# rplL (Large ribosomal subunit protein bL12), Streptomyces coelicolor

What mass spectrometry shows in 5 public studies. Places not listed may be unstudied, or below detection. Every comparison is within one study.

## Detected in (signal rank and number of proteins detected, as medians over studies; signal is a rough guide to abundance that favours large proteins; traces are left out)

  cultured cells; rank 160 of 1900 (4 studies, 73 to 220)

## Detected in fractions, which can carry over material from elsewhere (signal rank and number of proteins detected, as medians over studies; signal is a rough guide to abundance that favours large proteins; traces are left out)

  cultured cells, 70S ribosome fraction; rank 5 of 390 (1 study)

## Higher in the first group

  Streptomyces coelicolor colonies grown on SFM agar | strain 9H1B vs wild type | 2.1-fold (n=3)